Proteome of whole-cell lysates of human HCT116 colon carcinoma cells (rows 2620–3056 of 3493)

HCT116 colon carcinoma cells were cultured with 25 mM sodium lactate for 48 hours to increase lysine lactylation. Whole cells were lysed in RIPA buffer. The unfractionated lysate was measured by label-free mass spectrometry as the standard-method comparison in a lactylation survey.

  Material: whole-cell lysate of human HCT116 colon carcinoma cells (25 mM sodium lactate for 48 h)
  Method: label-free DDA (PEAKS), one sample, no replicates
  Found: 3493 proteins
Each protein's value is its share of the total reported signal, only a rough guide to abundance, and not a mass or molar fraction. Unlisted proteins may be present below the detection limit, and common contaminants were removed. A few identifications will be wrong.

  ATL2 – Atlastin-2: 9.8 ppm
  PPP1R13L – RelA-associated inhibitor: 9.8 ppm
  P4HA2 – Prolyl 4-hydroxylase subunit alpha-2: 9.8 ppm
  BIN1 – Myc box-dependent-interacting protein 1: 9.8 ppm
  VIRMA – Protein virilizer homolog: 9.8 ppm
  NAA25 – N-alpha-acetyltransferase 25, NatB auxiliary subunit: 9.8 ppm
  PDF – Peptide deformylase, mitochondrial: 9.7 ppm
  NRDC – Nardilysin: 9.7 ppm
  ADD3 – Gamma-adducin: 9.7 ppm
  OAS3 – 2'-5'-oligoadenylate synthase 3: 9.7 ppm
  ERCC2 – General transcription and DNA repair factor IIH helicase subunit XPD: 9.6 ppm
  MSLN – Mesothelin: 9.6 ppm
  SRC – Proto-oncogene tyrosine-protein kinase Src: 9.6 ppm
  CIAO1 – Probable cytosolic iron-sulfur protein assembly protein CIAO1: 9.6 ppm
  ERBIN – Erbin: 9.6 ppm
  FOXK2 – Forkhead box protein K2: 9.6 ppm
  MTIF2 – Translation initiation factor IF-2, mitochondrial: 9.5 ppm
  ORC4 – Origin recognition complex subunit 4: 9.5 ppm
  CAMK2G – Calcium/calmodulin-dependent protein kinase type II subunit gamma: 9.5 ppm
  SEC23B – Protein transport protein Sec23B: 9.5 ppm
  HEBP2 – Heme-binding protein 2: 9.5 ppm
  TMEM30A – Cell cycle control protein 50A: 9.5 ppm
  NUP37 – Nucleoporin Nup37: 9.5 ppm
  PRAF2 – PRA1 family protein 2: 9.5 ppm
  FARP1 – FERM, ARHGEF and pleckstrin domain-containing protein 1: 9.4 ppm
  SDHD – Succinate dehydrogenase [ubiquinone] cytochrome b small subunit, mitochondrial: 9.4 ppm
  GTF3C3 – General transcription factor 3C polypeptide 3: 9.4 ppm
  NTSR1 – Neurotensin receptor type 1: 9.4 ppm
  MCAM – Cell surface glycoprotein MUC18: 9.4 ppm
  KRAS – GTPase KRas: 9.4 ppm
  METTL15 – 12S rRNA N(4)-cytidine methyltransferase METTL15: 9.4 ppm
  EXOSC8 – Exosome complex component RRP43: 9.3 ppm
  CRNKL1 – Crooked neck-like protein 1: 9.3 ppm
  CAB39 – Calcium-binding protein 39: 9.3 ppm
  EXD2 – Exonuclease 3'-5' domain-containing protein 2: 9.2 ppm
  BCKDHA – 2-oxoisovalerate dehydrogenase subunit alpha, mitochondrial: 9.2 ppm
  IREB2 – Iron-responsive element-binding protein 2: 9.2 ppm
  GABPA – GA-binding protein alpha chain: 9.2 ppm
  PTPN12 – Tyrosine-protein phosphatase non-receptor type 12: 9.2 ppm
  TMEM263 – Transmembrane protein 263: 9.2 ppm
  NOL9 – Polynucleotide 5'-hydroxyl-kinase NOL9: 9.2 ppm
  TSG101 – Tumor susceptibility gene 101 protein: 9.2 ppm
  TRIP10 – Cdc42-interacting protein 4: 9.2 ppm
  EPB41 – Protein 4.1: 9.1 ppm
  AIFM2 – Ferroptosis suppressor protein 1: 9.1 ppm
  MED1 – Mediator of RNA polymerase II transcription subunit 1: 9.1 ppm
  BPTF – Nucleosome-remodeling factor subunit BPTF: 9.1 ppm
  NUBP2 – Cytosolic Fe-S cluster assembly factor NUBP2: 9 ppm
  GTF3C5 – General transcription factor 3C polypeptide 5: 9 ppm
  THOC1 – THO complex subunit 1: 9 ppm
  HIF1AN – Hypoxia-inducible factor 1-alpha inhibitor: 9 ppm
  XPC – DNA repair protein complementing XP-C cells: 9 ppm
  PPHLN1 – Periphilin-1: 8.9 ppm
  GCLC – Glutamate--cysteine ligase catalytic subunit: 8.9 ppm
  MACF1 – Microtubule-actin cross-linking factor 1, isoforms 1/2/3/4/5: 8.9 ppm
  STIM1 – Stromal interaction molecule 1: 8.9 ppm
  EML2 – Echinoderm microtubule-associated protein-like 2: 8.9 ppm
  DCP1A – mRNA-decapping enzyme 1A: 8.8 ppm
  GIT1 – ARF GTPase-activating protein GIT1: 8.8 ppm
  ENSA – Alpha-endosulfine: 8.7 ppm
  MT-ND1 – NADH-ubiquinone oxidoreductase chain 1: 8.7 ppm
  VANGL1 – Vang-like protein 1: 8.7 ppm
  NADK2 – NAD kinase 2, mitochondrial: 8.7 ppm
  PARVA – Alpha-parvin: 8.7 ppm
  ESF1 – ESF1 homolog: 8.7 ppm
  CKS2 – Cyclin-dependent kinases regulatory subunit 2: 8.7 ppm
  WTAP – Pre-mRNA-splicing regulator WTAP: 8.7 ppm
  SPRYD4 – SPRY domain-containing protein 4: 8.6 ppm
  CASK – Peripheral plasma membrane protein CASK: 8.6 ppm
  MFF – Mitochondrial fission factor: 8.6 ppm
  TAF10 – Transcription initiation factor TFIID subunit 10: 8.6 ppm
  EHMT1 – Histone-lysine N-methyltransferase EHMT1: 8.6 ppm
  TK1 – Thymidine kinase, cytosolic: 8.6 ppm
  MPHOSPH6 – M-phase phosphoprotein 6: 8.5 ppm
  FNDC3A – Fibronectin type-III domain-containing protein 3A: 8.5 ppm
  MYCBP – c-Myc-binding protein: 8.5 ppm
  YIPF6 – Protein YIPF6: 8.5 ppm
  CASP7 – Caspase-7: 8.5 ppm
  RAC3 – Ras-related C3 botulinum toxin substrate 3: 8.5 ppm
  TUBB2B – Tubulin beta-2B chain: 8.5 ppm
  LNPEP – Leucyl-cystinyl aminopeptidase: 8.5 ppm
  TIMM9 – Mitochondrial import inner membrane translocase subunit Tim9: 8.4 ppm
  LARP1 – La-related protein 1: 8.4 ppm
  STUB1 – E3 ubiquitin-protein ligase CHIP: 8.4 ppm
  BPNT2 – Golgi-resident adenosine 3',5'-bisphosphate 3'-phosphatase: 8.3 ppm
  SRPK1 – SRSF protein kinase 1: 8.3 ppm
  TMEM126A – Transmembrane protein 126A: 8.3 ppm
  DPYSL3 – Dihydropyrimidinase-related protein 3: 8.3 ppm
  TSNAX – Translin-associated protein X: 8.3 ppm
  NCSTN – Nicastrin: 8.3 ppm
  ADAM17 – Disintegrin and metalloproteinase domain-containing protein 17: 8.3 ppm
  BRD7 – Bromodomain-containing protein 7: 8.3 ppm
  WDHD1 – WD repeat and HMG-box DNA-binding protein 1: 8.3 ppm
  GOLPH3 – Golgi phosphoprotein 3: 8.2 ppm
  RIOX2 – Ribosomal oxygenase 2: 8.2 ppm
  DCK – Deoxycytidine kinase: 8.2 ppm
  ARHGAP1 – Rho GTPase-activating protein 1: 8.2 ppm
  TPBG – Trophoblast glycoprotein: 8.2 ppm
  WDFY1 – WD repeat and FYVE domain-containing protein 1: 8.2 ppm
  FAM169A – Soluble lamin-associated protein of 75 kDa: 8.2 ppm
  PTPN23 – Tyrosine-protein phosphatase non-receptor type 23: 8.1 ppm
  LPCAT2 – Lysophosphatidylcholine acyltransferase 2: 8.1 ppm
  ANAPC7 – Anaphase-promoting complex subunit 7: 8.1 ppm
  NTMT1 – N-terminal Xaa-Pro-Lys N-methyltransferase 1: 8.1 ppm
  VWA8 – von Willebrand factor A domain-containing protein 8: 8.1 ppm
  PNPO – Pyridoxine-5'-phosphate oxidase: 8.1 ppm
  SEPTIN6 – Septin-6: 8 ppm
  SLC27A4 – Long-chain fatty acid transport protein 4: 8 ppm
  CNOT9 – CCR4-NOT transcription complex subunit 9: 8 ppm
  PSMD10 – 26S proteasome non-ATPase regulatory subunit 10: 8 ppm
  BAIAP2L1 – BAR/IMD domain-containing adapter protein 2-like 1: 8 ppm
  CPNE2 – Copine-2: 8 ppm
  PRKACB – cAMP-dependent protein kinase catalytic subunit beta: 8 ppm
  SLX9 – Ribosome biogenesis protein SLX9 homolog: 8 ppm
  THEM6 – Protein THEM6: 8 ppm
  SDAD1 – Protein SDA1 homolog: 8 ppm
  COPS6 – COP9 signalosome complex subunit 6: 7.9 ppm
  NLRP2 – NACHT, LRR and PYD domains-containing protein 2: 7.9 ppm
  ZMYM3 – Zinc finger MYM-type protein 3: 7.9 ppm
  UBFD1 – Ubiquitin domain-containing protein UBFD1: 7.9 ppm
  MTFR1L – Mitochondrial fission regulator 1-like: 7.9 ppm
  GTF2B – Transcription initiation factor IIB: 7.9 ppm
  PM20D2 – Xaa-Arg dipeptidase: 7.9 ppm
  TMTC3 – Protein O-mannosyl-transferase TMTC3: 7.8 ppm
  CD55 – Complement decay-accelerating factor: 7.8 ppm
  CSNK1D – Casein kinase I isoform delta: 7.8 ppm
  CSNK1E – Casein kinase I isoform epsilon: 7.8 ppm
  YES1 – Tyrosine-protein kinase Yes: 7.8 ppm
  MAP1S – Microtubule-associated protein 1S: 7.8 ppm
  MECP2 – Methyl-CpG-binding protein 2: 7.8 ppm
  POLR2G – DNA-directed RNA polymerase II subunit RPB7: 7.8 ppm
  GPD1L – Glycerol-3-phosphate dehydrogenase 1-like protein: 7.8 ppm
  TXLNA – Alpha-taxilin: 7.8 ppm
  DCAF13 – DDB1- and CUL4-associated factor 13: 7.7 ppm
  ATAD2 – ATPase family AAA domain-containing protein 2: 7.7 ppm
  DHX38 – Pre-mRNA-splicing factor ATP-dependent RNA helicase PRP16: 7.7 ppm
  ASF1A – Histone chaperone ASF1A: 7.7 ppm
  PRRC2A – Protein PRRC2A: 7.7 ppm
  NOM1 – Nucleolar MIF4G domain-containing protein 1: 7.7 ppm
  CAVIN3 – Caveolae-associated protein 3: 7.6 ppm
  RAMACL – RNA guanine-N7 methyltransferase-activating subunit-like protein: 7.6 ppm
  SNAP29 – Synaptosomal-associated protein 29: 7.6 ppm
  RAMAC – RNA guanine-N7 methyltransferase activating subunit: 7.6 ppm
  PYM1 – Partner of Y14 and mago: 7.6 ppm
  CHD2 – Chromodomain-helicase-DNA-binding protein 2: 7.6 ppm
  MRFAP1 – MORF4 family-associated protein 1: 7.6 ppm
  RAB31 – Ras-related protein Rab-31: 7.6 ppm
  EDC3 – Enhancer of mRNA-decapping protein 3: 7.6 ppm
  RAP1GDS1 – Rap1 GTPase-GDP dissociation stimulator 1: 7.5 ppm
  KLC1 – Kinesin light chain 1: 7.5 ppm
  PTGR1 – Prostaglandin reductase 1: 7.5 ppm
  TEX10 – Testis-expressed protein 10: 7.5 ppm
  PPP2CB – Serine/threonine-protein phosphatase 2A catalytic subunit beta isoform: 7.5 ppm
  LSM1 – U6 snRNA-associated Sm-like protein LSm1: 7.4 ppm
  CTSL – Procathepsin L: 7.4 ppm
  DNAJC13 – DnaJ homolog subfamily C member 13: 7.4 ppm
  SLC27A1 – Long-chain fatty acid transport protein 1: 7.4 ppm
  MED14 – Mediator of RNA polymerase II transcription subunit 14: 7.4 ppm
  DDX19A – ATP-dependent RNA helicase DDX19A: 7.4 ppm
  CDK2AP1 – Cyclin-dependent kinase 2-associated protein 1: 7.4 ppm
  SDR39U1 – Epimerase family protein SDR39U1: 7.4 ppm
  PPP1R7 – Protein phosphatase 1 regulatory subunit 7: 7.3 ppm
  MANBA – Beta-mannosidase: 7.3 ppm
  YTHDF3 – YTH domain-containing family protein 3: 7.3 ppm
  ERLEC1 – Endoplasmic reticulum lectin 1: 7.3 ppm
  DMAP1 – DNA methyltransferase 1-associated protein 1: 7.3 ppm
  AMPD2 – AMP deaminase 2: 7.3 ppm
  PHLDA1 – Pleckstrin homology-like domain family A member 1: 7.2 ppm
  ERMP1 – Endoplasmic reticulum metallopeptidase 1: 7.2 ppm
  YAP1 – Transcriptional coactivator YAP1: 7.2 ppm
  PC – Pyruvate carboxylase, mitochondrial: 7.2 ppm
  UGP2 – UTP--glucose-1-phosphate uridylyltransferase: 7.2 ppm
  DNAJC10 – DnaJ homolog subfamily C member 10: 7.2 ppm
  JUNB – Transcription factor JunB: 7.2 ppm
  GALNT2 – Polypeptide N-acetylgalactosaminyltransferase 2: 7.2 ppm
  MVK – Mevalonate kinase: 7.1 ppm
  SLK – STE20-like serine/threonine-protein kinase: 7.1 ppm
  FIS1 – Mitochondrial fission 1 protein: 7.1 ppm
  AGPAT5 – 1-acyl-sn-glycerol-3-phosphate acyltransferase epsilon: 7.1 ppm
  MMTAG2 – Multiple myeloma tumor-associated protein 2: 7.1 ppm
  WLS – Protein wntless homolog: 7.1 ppm
  MAP2K4 – Dual specificity mitogen-activated protein kinase kinase 4: 7.1 ppm
  ASL – Argininosuccinate lyase: 7.1 ppm
  TTC4 – Tetratricopeptide repeat protein 4: 7.1 ppm
  DDX20 – Probable ATP-dependent RNA helicase DDX20: 7.1 ppm
  MED12 – Mediator of RNA polymerase II transcription subunit 12: 7.1 ppm
  GSK3B – Glycogen synthase kinase-3 beta: 7.1 ppm
  NAGA – Alpha-N-acetylgalactosaminidase: 7 ppm
  RBM4B – RNA-binding protein 4B: 7 ppm
  PPP6C – Serine/threonine-protein phosphatase 6 catalytic subunit: 7 ppm
  GPHN – Gephyrin: 7 ppm
  EXOC7 – Exocyst complex component 7: 7 ppm
  RAB3D – Ras-related protein Rab-3D: 7 ppm
  HEXIM2 – Protein HEXIM2: 7 ppm
  TIGAR – Fructose-2,6-bisphosphatase TIGAR: 7 ppm
  PPP4R2 – Serine/threonine-protein phosphatase 4 regulatory subunit 2: 7 ppm
  PML – Protein PML: 6.9 ppm
  MIEF1 – Mitochondrial ribosome and complex I assembly factor AltMIEF1: 6.9 ppm
  KYAT3 – Kynurenine--oxoglutarate transaminase 3: 6.9 ppm
  AAMP – Angio-associated migratory cell protein: 6.9 ppm
  ZC3H13 – Zinc finger CCCH domain-containing protein 13: 6.9 ppm
  RB1 – Retinoblastoma-associated protein: 6.9 ppm
  GSDMD – Gasdermin-D: 6.9 ppm
  GABARAPL2 – Gamma-aminobutyric acid receptor-associated protein-like 2: 6.9 ppm
  AARSD1 – Alanyl-tRNA editing protein Aarsd1: 6.8 ppm
  SNAPIN – SNARE-associated protein Snapin: 6.8 ppm
  PIGS – GPI-anchor transamidase component PIGS: 6.8 ppm
  NUDCD2 – NudC domain-containing protein 2: 6.8 ppm
  CUL4A – Cullin-4A: 6.8 ppm
  CWC22 – Pre-mRNA-splicing factor CWC22 homolog: 6.8 ppm
  AREG – Amphiregulin: 6.8 ppm
  RNF40 – E3 ubiquitin-protein ligase BRE1B: 6.8 ppm
  OSBPL3 – Oxysterol-binding protein-related protein 3: 6.8 ppm
  GDPD1 – Lysophospholipase D GDPD1: 6.8 ppm
  NIPBL – Nipped-B-like protein: 6.8 ppm
  OGFOD1 – Prolyl 3-hydroxylase OGFOD1: 6.8 ppm
  ALAS1 – 5-aminolevulinate synthase, non-specific, mitochondrial: 6.8 ppm
  GNAQ – Guanine nucleotide-binding protein G(q) subunit alpha: 6.7 ppm
  CRLF3 – Cytokine receptor-like factor 3: 6.7 ppm
  UBR5 – E3 ubiquitin-protein ligase UBR5: 6.7 ppm
  FUCA2 – Plasma alpha-L-fucosidase: 6.7 ppm
  NEMF – Ribosome quality control complex subunit NEMF: 6.7 ppm
  PRMT3 – Protein arginine N-methyltransferase 3: 6.7 ppm
  CLK3 – Dual specificity protein kinase CLK3: 6.6 ppm
  ATXN2 – Ataxin-2: 6.6 ppm
  GGA1 – ADP-ribosylation factor-binding protein GGA1: 6.6 ppm
  PPDPF – Pancreatic progenitor cell differentiation and proliferation factor: 6.6 ppm
  CHDH – Choline dehydrogenase, mitochondrial: 6.6 ppm
  MTX3 – Metaxin-3: 6.6 ppm
  HSPA13 – Heat shock 70 kDa protein 13: 6.6 ppm
  SCAF4 – SR-related and CTD-associated factor 4: 6.6 ppm
  SLC4A7 – Sodium bicarbonate cotransporter 3: 6.6 ppm
  TTC19 – Tetratricopeptide repeat protein 19, mitochondrial: 6.6 ppm
  HIP1 – Huntingtin-interacting protein 1: 6.6 ppm
  PACSIN3 – Protein kinase C and casein kinase substrate in neurons protein 3: 6.5 ppm
  ACOT11 – Acyl-coenzyme A thioesterase 11: 6.5 ppm
  LPCAT3 – Lysophospholipid acyltransferase 5: 6.5 ppm
  PPIC – Peptidyl-prolyl cis-trans isomerase C: 6.5 ppm
  BAX – Apoptosis regulator BAX: 6.5 ppm
  ABCF2 – ATP-binding cassette sub-family F member 2: 6.5 ppm
  POLR1B – DNA-directed RNA polymerase I subunit RPA2: 6.5 ppm
  PAXX – Protein PAXX: 6.4 ppm
  DBR1 – Lariat debranching enzyme: 6.4 ppm
  ARHGAP29 – Rho GTPase-activating protein 29: 6.4 ppm
  ADPRS – ADP-ribosylhydrolase ARH3: 6.4 ppm
  LDAH – Lipid droplet-associated hydrolase: 6.4 ppm
  RBM19 – Probable RNA-binding protein 19: 6.4 ppm
  PIR – Pirin: 6.3 ppm
  NTPCR – Cancer-related nucleoside-triphosphatase: 6.3 ppm
  FMR1 – Fragile X messenger ribonucleoprotein 1: 6.3 ppm
  P3H1 – Prolyl 3-hydroxylase 1: 6.3 ppm
  TBC1D15 – TBC1 domain family member 15: 6.3 ppm
  LRRC41 – Leucine-rich repeat-containing protein 41: 6.3 ppm
  MNAT1 – CDK-activating kinase assembly factor MAT1: 6.3 ppm
  ODR4 – Protein odr-4 homolog: 6.3 ppm
  RRAS2 – Ras-related protein R-Ras2: 6.2 ppm
  RBM27 – RNA-binding protein 27: 6.2 ppm
  WDR89 – WD repeat-containing protein 89: 6.2 ppm
  TMEM87A – Transmembrane protein 87A: 6.2 ppm
  FRG1 – Protein FRG1: 6.2 ppm
  OSTF1 – Osteoclast-stimulating factor 1: 6.2 ppm
  UCHL3 – Ubiquitin carboxyl-terminal hydrolase isozyme L3: 6.2 ppm
  MT-ND4 – NADH-ubiquinone oxidoreductase chain 4: 6.2 ppm
  MORC3 – MORC family CW-type zinc finger protein 3: 6.2 ppm
  CBFB – Core-binding factor subunit beta: 6.2 ppm
  WFS1 – Wolframin: 6.2 ppm
  TIA1 – Cytotoxic granule associated RNA binding protein TIA1: 6.1 ppm
  UBE3A – Ubiquitin-protein ligase E3A: 6.1 ppm
  LMAN2L – VIP36-like protein: 6.1 ppm
  SUOX – Sulfite oxidase, mitochondrial: 6.1 ppm
  MAD1L1 – Mitotic spindle assembly checkpoint protein MAD1: 6.1 ppm
  GHITM – Growth hormone-inducible transmembrane protein: 6.1 ppm
  SLC39A6 – Zinc transporter ZIP6: 6.1 ppm
  HKDC1 – Hexokinase HKDC1: 6.1 ppm
  PIP4K2A – Phosphatidylinositol 5-phosphate 4-kinase type-2 alpha: 6 ppm
  OSBPL9 – Oxysterol-binding protein-related protein 9: 6 ppm
  SBF1 – Myotubularin-related protein 5: 6 ppm
  SLC7A1 – High affinity cationic amino acid transporter 1: 6 ppm
  BCL2L1 – Bcl-2-like protein 1: 6 ppm
  ERCC3 – General transcription and DNA repair factor IIH helicase/translocase subunit XPB: 6 ppm
  NOL3 – Nucleolar protein 3: 6 ppm
  SLC4A1AP – Kanadaptin: 5.9 ppm
  INTS2 – Integrator complex subunit 2: 5.9 ppm
  INTS14 – Integrator complex subunit 14: 5.9 ppm
  EMC7 – Endoplasmic reticulum membrane protein complex subunit 7: 5.9 ppm
  HSD17B7 – 3-keto-steroid reductase/17-beta-hydroxysteroid dehydrogenase 7: 5.9 ppm
  ORC3 – Origin recognition complex subunit 3: 5.9 ppm
  PSMG2 – Proteasome assembly chaperone 2: 5.9 ppm
  IPO11 – Importin-11: 5.9 ppm
  PPIL4 – Peptidyl-prolyl cis-trans isomerase-like 4: 5.8 ppm
  STRN3 – Striatin-3: 5.8 ppm
  HPF1 – Histone PARylation factor 1: 5.8 ppm
  MECR – Enoyl-[acyl-carrier-protein] reductase, mitochondrial: 5.8 ppm
  TLN2 – Talin-2: 5.8 ppm
  SH3GLB2 – Endophilin-B2: 5.8 ppm
  FLOT2 – Flotillin-2: 5.8 ppm
  ZNF384 – Zinc finger protein 384: 5.8 ppm
  ARHGEF18 – Rho guanine nucleotide exchange factor 18: 5.8 ppm
  TOR1B – Torsin-1B: 5.7 ppm
  UTRN – Utrophin: 5.7 ppm
  DUSP23 – Dual specificity protein phosphatase 23: 5.7 ppm
  FERMT2 – Fermitin family homolog 2: 5.7 ppm
  ZMYND8 – MYND-type zinc finger-containing chromatin reader ZMYND8: 5.7 ppm
  ATP6V1H – V-type proton ATPase subunit H: 5.7 ppm
  SYNJ2BP – Synaptojanin-2-binding protein: 5.7 ppm
  UBXN7 – UBX domain-containing protein 7: 5.7 ppm
  SPRYD7 – SPRY domain-containing protein 7: 5.7 ppm
  MPZL1 – Myelin protein zero-like protein 1: 5.7 ppm
  GEMIN2 – Gem-associated protein 2: 5.7 ppm
  METTL14 – N(6)-adenosine-methyltransferase non-catalytic subunit METTL14: 5.7 ppm
  ARFIP1 – Arfaptin-1: 5.7 ppm
  MET – Hepatocyte growth factor receptor: 5.6 ppm
  RRAS – Ras-related protein R-Ras: 5.6 ppm
  PPM1A – Protein phosphatase 1A: 5.6 ppm
  C19orf25 – UPF0449 protein C19orf25: 5.6 ppm
  UFC1 – Ubiquitin-fold modifier-conjugating enzyme 1: 5.6 ppm
  NACC1 – Nucleus accumbens-associated protein 1: 5.6 ppm
  POU2F1 – POU domain, class 2, transcription factor 1: 5.6 ppm
  KLC3 – Kinesin light chain 3: 5.6 ppm
  RARS2 – Probable arginine--tRNA ligase, mitochondrial: 5.6 ppm
  ABI1 – Abl interactor 1: 5.6 ppm
  KAT7 – Histone acetyltransferase KAT7: 5.5 ppm
  GPAA1 – GPI-anchor transamidase component GPAA1: 5.5 ppm
  GLUL – Glutamine synthetase: 5.5 ppm
  UNC119B – Protein unc-119 homolog B: 5.5 ppm
  CGGBP1 – CGG triplet repeat-binding protein 1: 5.5 ppm
  NAPA – Alpha-soluble NSF attachment protein: 5.5 ppm
  PIH1D1 – PIH1 domain-containing protein 1: 5.5 ppm
  IAH1 – Isoamyl acetate-hydrolyzing esterase 1 homolog: 5.5 ppm
  AFDN – Afadin: 5.5 ppm
  SNRNP27 – U4/U6.U5 small nuclear ribonucleoprotein 27 kDa protein: 5.5 ppm
  EPS8 – Epidermal growth factor receptor kinase substrate 8: 5.5 ppm
  MEMO1 – Protein MEMO1: 5.5 ppm
  TAMM41 – Phosphatidate cytidylyltransferase, mitochondrial: 5.5 ppm
  TYMP – Thymidine phosphorylase: 5.5 ppm
  ZNF622 – Cytoplasmic 60S subunit biogenesis factor ZNF622: 5.4 ppm
  SNX2 – Sorting nexin-2: 5.4 ppm
  PAWR – PRKC apoptosis WT1 regulator protein: 5.4 ppm
  TPD52L1 – Tumor protein D53: 5.4 ppm
  HLA-H – Putative HLA class I histocompatibility antigen, alpha chain H: 5.4 ppm
  UBE4A – Ubiquitin conjugation factor E4 A: 5.4 ppm
  MOB1B – MOB kinase activator 1B: 5.4 ppm
  MOB1A – MOB kinase activator 1A: 5.4 ppm
  MAN2A1 – Alpha-mannosidase 2: 5.3 ppm
  AAR2 – Protein AAR2 homolog: 5.3 ppm
  MPRIP – Myosin phosphatase Rho-interacting protein: 5.3 ppm
  SHC1 – SHC-transforming protein 1: 5.3 ppm
  YTHDF1 – YTH domain-containing family protein 1: 5.3 ppm
  MPDU1 – Mannose-P-dolichol utilization defect 1 protein: 5.3 ppm
  TBCE – Tubulin-specific chaperone E: 5.3 ppm
  SLC33A1 – Acetyl-coenzyme A transporter 1: 5.3 ppm
  TFB2M – Dimethyladenosine transferase 2, mitochondrial: 5.2 ppm
  CHAF1A – Chromatin assembly factor 1 subunit A: 5.2 ppm
  SCAF11 – Protein SCAF11: 5.2 ppm
  UBE2A – Ubiquitin-conjugating enzyme E2 A: 5.2 ppm
  HIP1R – Huntingtin-interacting protein 1-related protein: 5.2 ppm
  GMPPA – Mannose-1-phosphate guanylyltransferase regulatory subunit alpha: 5.2 ppm
  GCAT – 2-amino-3-ketobutyrate coenzyme A ligase, mitochondrial: 5.2 ppm
  NAGLU – Alpha-N-acetylglucosaminidase: 5.2 ppm
  ASF1B – Histone chaperone ASF1B: 5.2 ppm
  MT-ND2 – NADH-ubiquinone oxidoreductase chain 2: 5.2 ppm
  URB1 – Nucleolar pre-ribosomal-associated protein 1: 5.2 ppm
  RSRC2 – Arginine/serine-rich coiled-coil protein 2: 5.1 ppm
  CHTF18 – Chromosome transmission fidelity protein 18 homolog: 5.1 ppm
  ROCK1 – Rho-associated protein kinase 1: 5.1 ppm
  IRF2BP1 – Interferon regulatory factor 2-binding protein 1: 5.1 ppm
  FLOT1 – Flotillin-1: 5.1 ppm
  SP3 – Transcription factor Sp3: 5.1 ppm
  TAX1BP3 – Tax1-binding protein 3: 5.1 ppm
  DHPS – Deoxyhypusine synthase: 5.1 ppm
  DNMBP – Dynamin-binding protein: 5.1 ppm
  RAB8B – Ras-related protein Rab-8B: 5.1 ppm
  SPATS2 – Spermatogenesis-associated serine-rich protein 2: 5.1 ppm
  DDX41 – Probable ATP-dependent RNA helicase DDX41: 5.1 ppm
  TJP2 – Tight junction protein 2: 5.1 ppm
  MED17 – Mediator of RNA polymerase II transcription subunit 17: 5.1 ppm
  BAZ2A – Bromodomain adjacent to zinc finger domain protein 2A: 5 ppm
  PLPP2 – Phospholipid phosphatase 2: 5 ppm
  DIMT1 – Dimethyladenosine transferase: 5 ppm
  ABHD3 – Phospholipase ABHD3: 5 ppm
  MIA2 – Melanoma inhibitory activity protein 2: 5 ppm
  ABLIM1 – Actin-binding LIM protein 1: 5 ppm
  TEAD1 – Transcriptional enhancer factor TEF-1: 5 ppm
  EHHADH – Peroxisomal bifunctional enzyme: 5 ppm
  SLBP – Histone RNA hairpin-binding protein: 5 ppm
  EED – Polycomb protein EED: 5 ppm
  CCDC22 – Coiled-coil domain-containing protein 22: 5 ppm
  RGS10 – Regulator of G-protein signaling 10: 4.9 ppm
  CHID1 – Chitinase domain-containing protein 1: 4.9 ppm
  FBXO22 – F-box only protein 22: 4.9 ppm
  RBBP5 – Retinoblastoma-binding protein 5: 4.9 ppm
  SEPTIN8 – Septin-8: 4.9 ppm
  CGN – Cingulin: 4.9 ppm
  SCYL1 – N-terminal kinase-like protein: 4.9 ppm
  INTS4 – Integrator complex subunit 4: 4.9 ppm
  ZBTB7A – Zinc finger and BTB domain-containing protein 7A: 4.8 ppm
  COPS7A – COP9 signalosome complex subunit 7a: 4.8 ppm
  SEC63 – Translocation protein SEC63 homolog: 4.8 ppm
  BCS1L – Mitochondrial chaperone BCS1: 4.8 ppm
  ZNF280C – Zinc finger protein 280C: 4.8 ppm
  SUGP2 – SURP and G-patch domain-containing protein 2: 4.8 ppm
  YBEY – Endoribonuclease YbeY: 4.8 ppm
  COG8 – Conserved oligomeric Golgi complex subunit 8: 4.8 ppm
  MED24 – Mediator of RNA polymerase II transcription subunit 24: 4.8 ppm
  NXT1 – NTF2-related export protein 1: 4.8 ppm
  RELA – Transcription factor p65: 4.8 ppm
  TRUB1 – Pseudouridylate synthase TRUB1: 4.7 ppm
  NUBP1 – Cytosolic Fe-S cluster assembly factor NUBP1: 4.7 ppm
  TAF5 – Transcription initiation factor TFIID subunit 5: 4.7 ppm
  QSOX2 – Sulfhydryl oxidase 2: 4.7 ppm
  ANK3 – Ankyrin-3: 4.7 ppm
  DUSP12 – Dual specificity protein phosphatase 12: 4.7 ppm
  GTF2H2 – General transcription factor IIH subunit 2: 4.7 ppm
  GTF2H2C – General transcription factor IIH subunit 2-like protein: 4.7 ppm
  GUSB – Beta-glucuronidase: 4.7 ppm
  PSME4 – Proteasome activator complex subunit 4: 4.7 ppm
  OTUD6B – Deubiquitinase OTUD6B: 4.7 ppm
  CDC27 – Cell division cycle protein 27 homolog: 4.7 ppm
  GOLGA3 – Golgin subfamily A member 3: 4.6 ppm
  OS9 – Protein OS-9: 4.6 ppm
  GDA – Guanine deaminase: 4.6 ppm
  WASF2 – Actin-binding protein WASF2: 4.6 ppm
  NBAS – NBAS subunit of NRZ tethering complex: 4.6 ppm
  RBBP6 – E3 ubiquitin-protein ligase RBBP6: 4.6 ppm
  CYB5R1 – NADH-cytochrome b5 reductase 1: 4.6 ppm
  QTRT2 – Queuine tRNA-ribosyltransferase accessory subunit 2: 4.6 ppm
  MTARC1 – Mitochondrial amidoxime-reducing component 1: 4.6 ppm
  CPVL – Probable serine carboxypeptidase CPVL: 4.6 ppm
  SAMD1 – Sterile alpha motif domain-containing protein 1: 4.6 ppm
  RAB23 – Ras-related protein Rab-23: 4.6 ppm
  USP3 – Ubiquitin carboxyl-terminal hydrolase 3: 4.6 ppm
  MORC2 – ATPase MORC2: 4.6 ppm
  LMF2 – Lipase maturation factor 2: 4.5 ppm
  NECTIN3 – Nectin-3: 4.5 ppm
  ARL8A – ADP-ribosylation factor-like protein 8A: 4.5 ppm
  SDC4 – Syndecan-4: 4.5 ppm
  INTS9 – Integrator complex subunit 9: 4.5 ppm